Equus caballus ATP13A1 – Endoplasmic reticulum transmembrane helix translocase

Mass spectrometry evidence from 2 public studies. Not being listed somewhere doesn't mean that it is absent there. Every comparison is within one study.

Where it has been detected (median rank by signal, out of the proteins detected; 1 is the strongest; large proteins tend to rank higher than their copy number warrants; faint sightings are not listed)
• deep digital flexor tendon	#2400 of 3900 (1 study)
• common digital extensor tendon	#2600 of 3800 (1 study)
• right ventricle	#3200 of 4600 (1 study)

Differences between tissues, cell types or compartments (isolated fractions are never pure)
• superficial digital flexor tendon vs common digital extensor tendon, in Equus caballus: 1.7× lower (n=19)